== Sensory AXon guidance (sax-2), Caenorhabditis elegans ==

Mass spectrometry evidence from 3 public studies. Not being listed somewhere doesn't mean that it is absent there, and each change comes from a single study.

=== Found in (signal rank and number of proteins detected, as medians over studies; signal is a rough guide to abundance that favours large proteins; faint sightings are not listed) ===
- young adult [#3500 of 5400 (1 study)]

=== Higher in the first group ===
- added Sip1 vs no added chaperone [soluble fraction of lysate from non-synchronized hsp-17 deletion Caenorhabditis elegans heated at 37 °C]: 2.1x (n=4)

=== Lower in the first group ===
- UV-B (60 mJ/cm2, 6 h) vs mock treatment [whole L1 larvae of Caenorhabditis elegans lin-52(n771) mutants]: 1.7x (n=5)